Arabidopsis thaliana HSP70-15 – Heat shock 70 kDa protein 15

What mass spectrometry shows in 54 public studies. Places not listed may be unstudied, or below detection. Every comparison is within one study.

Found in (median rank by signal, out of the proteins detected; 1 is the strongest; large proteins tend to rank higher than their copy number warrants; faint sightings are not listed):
• leaf epidermis — #71 of 3700 (1 study)
• leaf epidermis (Arabidopsis thaliana with Fusarium graminearum) — #110 of 3600 (1 study)
• leaf — #330 of 2600 (13 studies, middle half 170 to 1100)
• seedling (Arabidopsis thaliana with Actinacidiphila cocklensis) — #350 of 2400 (1 study)
• seedling (Arabidopsis thaliana with Actinacidiphila bryophytorum) — #410 of 2400 (1 study)
• rosette — #340 of 1600 (3 studies, 200 to 390)
• seed — #910 of 7800 (1 study)
• cell suspension culture — #920 of 4800 (1 study)
• seedling — #930 of 3800 (15 studies, middle half 200 to 1900)
• root — #1100 of 4800 (5 studies, 390 to 4300)
• whole plant — #1400 of 4600 (5 studies, 960 to 3200)
• mature pollen — #1300 of 3700 (1 study)
• shoot — #1800 of 4400 (5 studies, 460 to 3000)
• cultured cells — #1900 of 3500 (3 studies, 140 to 2400)

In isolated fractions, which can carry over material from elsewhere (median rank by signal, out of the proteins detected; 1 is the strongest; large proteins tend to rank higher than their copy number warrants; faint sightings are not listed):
• cell suspension culture, soluble fraction — #770 of 6000 (1 study)
• hypocotyl, cytosol — #590 of 2900 (1 study)

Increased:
• rosette leaves of Arabidopsis thaliana Col-0 plants | combined high light and chilling stress (72 h) vs control conditions, in Col-0 | 1.6-fold (n=3)
• rosette leaves of hydroponically grown Arabidopsis thaliana Col-0 plants | simultaneous copper and iron deficiency vs control | 1.5-fold (n=4)
• leaves of hydroponically grown Arabidopsis thaliana plants carrying dexamethasone-inducible HvCKX2 (DEX:CKX) | cold (5 °C, 7 days) in the dark vs 20 °C at standard light, both with dexamethasone | 1.9-fold

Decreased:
• chromatin-enriched fraction of 5-day-old etiolated Arabidopsis thaliana Col-0 seedling shoots | jasmonic acid vs control medium | 8.3-fold (n=2)
• chromatin-enriched fraction of 5-day-old etiolated Arabidopsis thaliana al6 mutant seedling shoots | jasmonic acid vs control medium | 8.8-fold (n=3)

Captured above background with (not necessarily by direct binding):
• anti-GFP pull-downs from 4-day-old Arabidopsis thaliana seedlings | TPLATE-SWM-GFP pull-down vs Col-0 control | quantified only in TPLATE-SWM-GFP (n=3)
• anti-GFP pull-downs from Arabidopsis thaliana seedlings | GFP-FREE1 pull-down vs GFP alone | quantified only in GFP-FREE1 (n=3)

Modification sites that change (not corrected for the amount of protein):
• K524 ubiquitination (K-ε-GG) (F4HQD4): 10-day-old Arabidopsis thaliana seedlings | dexamethasone (10 µM, 6 h, VND7 induction) vs mock, in VND7-VP16-GR line | 1.5-fold lower (n=4)